Oryza sativa LOC_Os10g22520 – Cellulase containing protein, expressed [Q8RU06]

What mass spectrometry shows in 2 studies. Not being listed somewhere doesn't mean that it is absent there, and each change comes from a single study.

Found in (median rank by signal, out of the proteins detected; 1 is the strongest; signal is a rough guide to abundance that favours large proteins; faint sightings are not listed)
• leaf (Oryza sativa with Magnaporthe oryzae) — no. 140 of 2300 (1 study)
• shoot — no. 320 of 4300 (1 study)
• shoot (Oryza sativa with Rhizoctonia solani) — no. 320 of 4300 (1 study)

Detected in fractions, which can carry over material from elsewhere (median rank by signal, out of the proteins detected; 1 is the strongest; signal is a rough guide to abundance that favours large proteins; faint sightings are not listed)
• shoot, extracellular vesicles (Oryza sativa with Rhizoctonia solani) — no. 670 of 3300 (1 study)
• shoot, extracellular vesicles — no. 1100 of 3900 (1 study)